# Probable quinone oxidoreductase (zta1) in Schizosaccharomyces pombe

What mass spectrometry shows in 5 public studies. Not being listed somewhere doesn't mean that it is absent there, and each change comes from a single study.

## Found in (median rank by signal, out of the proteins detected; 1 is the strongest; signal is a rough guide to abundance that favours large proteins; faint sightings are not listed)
• cultured cells — rank 660 of 2400 (3 studies, 510 to 1000)

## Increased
• phosphate-free medium for 4 h vs before starvation — Schizosaccharomyces pombe whole-cell lysates — 1.3x
• phosphate-free medium for 8 h vs before starvation — Schizosaccharomyces pombe whole-cell lysates — 1.7x
• phosphate-free medium for 12 h vs before starvation — Schizosaccharomyces pombe whole-cell lysates — 1.8x
• phosphate-free medium for 24 h vs before starvation — Schizosaccharomyces pombe whole-cell lysates — 1.9x
• phosphate starvation for 12 h vs phosphate-replete medium — culture medium of Schizosaccharomyces pombe cells grown in defined synthetic medium for 12 h — 11x (n=3)